# Mus musculus Pde1a Dual specificity calcium/calmodulin-dependent 3',5'-cyclic nucleotide phosphodiesterase 1A

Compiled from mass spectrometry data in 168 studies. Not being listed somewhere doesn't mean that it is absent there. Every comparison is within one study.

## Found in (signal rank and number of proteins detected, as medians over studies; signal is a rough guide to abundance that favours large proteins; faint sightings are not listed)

- nucleus pulposus | no. 240 of 4300 (1 study)
- hippocampal CA pyramidal cell layer | no. 440 of 3800 (1 study)
- pelvis | no. 650 of 6100 (1 study)
- midbrain | no. 670 of 5100 (1 study)
- corpus callosum | no. 700 of 5100 (2 studies, 630 to 760)
- calvaria | no. 730 of 4600 (1 study)
- hippocampal neurons | no. 1000 of 7300 (2 studies, 780 to 1300)
- forearm bone | no. 1000 of 6400 (1 study)
- femur | no. 1000 of 6200 (1 study)
- hippocampus | no. 880 of 4200 (41 studies, middle half 690 to 1100)
- cortex | no. 790 of 3400 (4 studies, 380 to 1400)
- olfactory bulb | no. 960 of 4800 (2 studies, 390 to 1500)
- frontal cortex | no. 940 of 4200 (3 studies, 810 to 1600)
- prefrontal cortex | no. 1100 of 5600 (4 studies, 670 to 1800)
- striatum | no. 1100 of 5100 (9 studies, middle half 910 to 1300)
- thalamus | no. 1100 of 5200 (2 studies, 1000 to 1200)
- cerebral cortex | no. 1100 of 5000 (13 studies, middle half 980 to 1300)
- dentate gyrus granule cell layer | no. 1000 of 3700 (1 study)
- medial prefrontal cortex | no. 840 of 2400 (1 study)
- hippocampal graft (Homo sapiens with Mus musculus) | no. 1600 of 7600 (1 study)
- nucleus accumbens | no. 800 of 1700 (4 studies, 450 to 970)
- motor cortex | no. 910 of 2100 (1 study)
- brain | no. 1300 of 4400 (46 studies, middle half 940 to 1700)
- hypothalamus | no. 1600 of 6000 (7 studies, 590 to 2000)
- forebrain excitatory neurons | no. 1500 of 4700 (1 study)
- cerebrospinal fluid | no. 1400 of 2800 (1 study)
- circle of Willis | no. 1900 of 4000 (1 study)
- muscle | no. 1800 of 3500 (1 study)
- cultured hippocampal neurons | no. 2000 of 4400 (1 study)
- cortico-hippocampal neurons | no. 2100 of 3800 (1 study)
- ventral tegmental area | no. 2000 of 3200 (1 study)
- primary neurons | no. 3700 of 9200 (1 study)
- cortical neurons | no. 2900 of 5800 (4 studies, 1500 to 5800)
- forebrain | no. 3300 of 7600 (1 study)
- round spermatids | no. 2900 of 5200 (1 study)
- colon | no. 3600 of 7500 (1 study)
- dentate gyrus | no. 3000 of 4700 (1 study)
- heart | no. 3200 of 5400 (2 studies, 2400 to 4000)
- spinal cord | no. 3200 of 5400 (2 studies, 2000 to 4500)
- kidney | no. 3500 of 6300 (8 studies, middle half 3000 to 3800)
- kidney tubules | no. 3500 of 6100 (2 studies, 3300 to 3800)
- testis | no. 4200 of 8400 (1 study)
- cortical astrocytes | no. 3900 of 6500 (1 study)
- spinal cord neural stem cells | no. 3500 of 5400 (1 study)
- retina | no. 4500 of 7700 (1 study)
- muscle stem cells | no. 4600 of 6900 (1 study)
- thoracic aorta | no. 5300 of 7900 (1 study)
- dorsal root ganglion | no. 5900 of 8800 (2 studies, 5200 to 6500)
- glomeruli | no. 6200 of 9700 (1 study)

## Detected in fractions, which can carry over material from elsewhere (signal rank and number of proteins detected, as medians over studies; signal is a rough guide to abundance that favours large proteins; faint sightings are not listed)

- hippocampus, cytosol | no. 580 of 7800 (1 study)
- cerebral cortex, cytosol | no. 670 of 8200 (1 study)
- striatum, synaptosomes | no. 1100 of 7800 (1 study)
- hippocampus, synaptosomes | no. 910 of 5000 (3 studies, 860 to 1600)
- cerebral cortex, synaptosomes | no. 1300 of 8100 (1 study)
- brain, extracellular vesicles | no. 980 of 3700 (1 study)
- cerebral cortex, synaptoneurosomes | no. 2000 of 8600 (1 study)

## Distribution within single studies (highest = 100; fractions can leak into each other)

- brain 100, kidney 15, liver 10
- cerebral cortex 100, hippocampus 99, cerebellum 46
- brain 100, kidney 44, liver 39
- brain 100, heart 19, kidney 17, stomach 12, down to large intestine 8
- dorsal spinal cord 100, sciatic nerve 27, dorsal root ganglion 22
- hippocampus 100, frontal cortex 87, striatum 71, septum 65, down to cerebellum 4

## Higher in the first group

- 4 weeks vs 1 week of age [brain of C57BL/6J mice]: 2.8× (n=9)
- spared nerve injury vs sham, 7 days after surgery [L3-5 dorsal root ganglia of 4-week-old male mice]: 1.7× (n=6)
- spared nerve injury vs sham, 7 days after surgery [L3-5 dorsal root ganglia of 12-week-old female mice]: 1.5× (n=6)
- spared nerve injury vs sham, 7 days after surgery [L3-5 dorsal root ganglia of 12-week-old male mice]: 1.6× (n=6)
- spared nerve injury vs sham, 10 days after surgery [L3-5 dorsal root ganglia of 4-week-old male mice]: 2× (n=6); this study has 6 more such comparisons
- 4 weeks vs 1 week of age [kidney of C57BL/6J mice]: 2.1× (n=10)
- round spermatids vs late diplotene spermatocytes [sorted male germ cells from mouse testis]: 7.8× (n=3)
- spared nerve injury vs sham surgery, 14 days after [sciatic nerve of 4-week-old female mice]: 2× (n=5)

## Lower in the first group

- ischemia-reperfusion injury vs sham, both on methionine-deprived diet [kidney of male mice]: 1.7× (n=3)
- Pkp2 conditional knockout vs control [right ventricle of mice]: 2.7× (n=5)
- Mov10l1 conditional knockout vs littermate control [testes of adult mice]: 2.5× (n=5)

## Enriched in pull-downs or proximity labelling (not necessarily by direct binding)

- Anxa1-Cre APEX2 pull-down vs Cre-negative control, Lrrk2 G2019S vehicle [streptavidin pull-downs of APEX2-biotinylated proteins from the striatum of adult mice with Anxa1-Cre-targeted dopamine axons]: 12× (n=3)

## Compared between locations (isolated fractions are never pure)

- cerebellum vs frontal cortex [Mus musculus]: 21× lower (n=8)
- dentate gyrus granule cells vs CA pyramidal cells [Mus musculus]: 2.4× lower (n=2)
- dorsal spinal cord vs dorsal root ganglia [Mus musculus]: 4.6× higher (n=6)
- kidney vs brain [Mus musculus]: 6.9× lower (n=2)
- kidney vs brain [Mus musculus]: 2.3× lower (n=2)
- liver vs brain [Mus musculus]: 10× lower (n=2)
- liver vs brain [Mus musculus]: 2.6× lower (n=2)